# B4GAT1 (Beta-1,4-glucuronyltransferase 1) in Macaca mulatta

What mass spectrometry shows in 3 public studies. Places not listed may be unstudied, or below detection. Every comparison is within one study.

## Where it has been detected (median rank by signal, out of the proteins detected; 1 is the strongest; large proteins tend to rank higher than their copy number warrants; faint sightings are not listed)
pituitary gland — rank 940 of 7200 (1 study)
seminal plasma — rank 560 of 1600 (1 study)
adrenal gland — rank 2500 of 7100 (1 study)
supramarginal gyrus — rank 2700 of 6200 (1 study)
hippocampus — rank 3100 of 5800 (1 study)

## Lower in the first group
aqueous humor of rhesus macaques with porcine corneal xenografts; rejection ongoing vs surviving non-rejected graft: 1.9x (n=5)